== RFC2 – Replication factor C subunit 2, Gallus gallus [P53033] ==

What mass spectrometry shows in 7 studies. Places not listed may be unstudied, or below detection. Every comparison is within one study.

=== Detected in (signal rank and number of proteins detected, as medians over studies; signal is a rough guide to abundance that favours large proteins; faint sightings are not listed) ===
- DT40 cells; rank 890 of 5100 (2 studies, 850 to 920)
- chondrogenic micromass culture; rank 1600 of 5900 (1 study)
- midbrain; rank 1900 of 5800 (1 study)
- bursa of Fabricius (Gallus gallus with Reticuloendotheliosis virus); rank 1800 of 5600 (1 study)
- DF-1 cells; rank 1600 of 2800 (1 study)
- brain; rank 4400 of 6300 (1 study)

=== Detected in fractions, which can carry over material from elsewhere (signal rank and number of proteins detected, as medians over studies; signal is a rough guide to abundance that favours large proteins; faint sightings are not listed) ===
- DT40 cells, chromatin; rank 510 of 4200 (1 study)

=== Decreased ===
- day 15 vs day 1 of chondrogenic culture, in chondrogenic micromass cultures from chicken embryonic limb bud chondroprogenitor cells: 3.6× (n=3)
- day 6 vs day 1 of chondrogenic culture, in chondrogenic micromass cultures from chicken embryonic limb bud chondroprogenitor cells: 2.5× (n=3)